Cer 18:1;O/24:0

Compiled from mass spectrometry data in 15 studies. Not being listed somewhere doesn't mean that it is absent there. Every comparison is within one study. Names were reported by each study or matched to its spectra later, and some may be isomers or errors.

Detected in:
blood plasma (Homo sapiens): 3 studies
liver (Mus musculus): 2 studies
blood plasma (Mus musculus): 2 studies
Abram cells (Canis lupus familiaris): 1 study
Angus cells (Canis lupus familiaris): 1 study
Bliley cells (Canis lupus familiaris): 1 study
C2 cells (Canis lupus familiaris): 1 study
CML10C2 cells (Canis lupus familiaris): 1 study
CML6M cells (Canis lupus familiaris): 1 study
CMT12 cells (Canis lupus familiaris): 1 study
CMT27 cells (Canis lupus familiaris): 1 study
CTAC cells (Canis lupus familiaris): 1 study
D17 cells (Canis lupus familiaris): 1 study
DH82 cells (Canis lupus familiaris): 1 study
Gracie cells (Canis lupus familiaris): 1 study
HMPOS cells (Canis lupus familiaris): 1 study
Jones cells (Canis lupus familiaris): 1 study
Kinsey cells (Canis lupus familiaris): 1 study
Moresco cells (Canis lupus familiaris): 1 study
OS24 cells (Canis lupus familiaris): 1 study
OSA8 cells (Canis lupus familiaris): 1 study
PARKS cells (Canis lupus familiaris): 1 study
SB cells (Canis lupus familiaris): 1 study
STSA-1 cells (Canis lupus familiaris): 1 study
Tyler1 cells (Canis lupus familiaris): 1 study
Tyler2 cells (Canis lupus familiaris): 1 study
Yamane cells (Canis lupus familiaris): 1 study
liver (Homo sapiens): 1 study
urine (Homo sapiens): 1 study
subcutaneous adipose tissue (Homo sapiens): 1 study
visceral adipose tissue (Homo sapiens): 1 study
aortic valve (Homo sapiens): 1 study
U2OS cells (Homo sapiens): 1 study
HT-1080 cells (Homo sapiens): 1 study
heart ventricle (Mus musculus): 1 study

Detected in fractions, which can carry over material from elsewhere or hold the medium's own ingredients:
skeletal muscle, mitochondria (Homo sapiens): 1 study
kidney cortex, mitochondria (Rattus norvegicus): 1 study

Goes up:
fibrotic vs mildly diseased section — tricuspid aortic valve tissue from female patients with fibro-calcific aortic valve disease — 7.4× (n=6)
calcific vs mildly diseased section — tricuspid aortic valve tissue from female patients with fibro-calcific aortic valve disease — 9.9× (n=6)
calcific vs mildly diseased section — tricuspid aortic valve tissue from male patients with fibro-calcific aortic valve disease — 3.5× (n=8)
calcific vs mildly diseased section — bicuspid aortic valve tissue from female patients with fibro-calcific aortic valve disease — 6.7× (n=4)
calcific vs mildly diseased section — bicuspid aortic valve tissue from male patients with fibro-calcific aortic valve disease — 3.9× (n=4)
NASH vs normal liver — liver biopsies from human patients — 1.6× (n=20)
serine/glycine-free vs control low fat diet, both with vehicle — liver of adult male C57BL/6J mice — 3.2× (n=10)
serine/glycine-free vs complete high fat diet, both with vehicle — paw skin of adult male C57BL/6J mice — 1.7× (n=12)

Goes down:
alkylglycerol diet vs standard chow, in dilated cardiomyopathy — blood plasma of 26-week-old male mice — 1.6× (n=8)
serine supplemented diet vs control diet — liver of 14-week-old male BKS-db/db mice — 1.5× (n=8)